CSPG2 – Chondroitin sulfate proteoglycan 2 (Versican), isoform CRA_c, Homo sapiens

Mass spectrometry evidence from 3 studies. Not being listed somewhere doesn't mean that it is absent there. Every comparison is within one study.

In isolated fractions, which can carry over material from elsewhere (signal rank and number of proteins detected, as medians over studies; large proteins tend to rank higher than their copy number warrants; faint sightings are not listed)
* Man-13 embryonic stem cells, culture medium	no. 52 of 2300 (1 study)
* RPE-1 cells, cell-derived extracellular matrix	no. 110 of 1200 (1 study)

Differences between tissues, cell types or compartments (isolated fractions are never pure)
* blood vessels vs alveoli, in laser-microdissected formalin-fixed paraffin-embedded lung sections from people with idiopathic pulmonary fibrosis: 21-fold higher (n=3)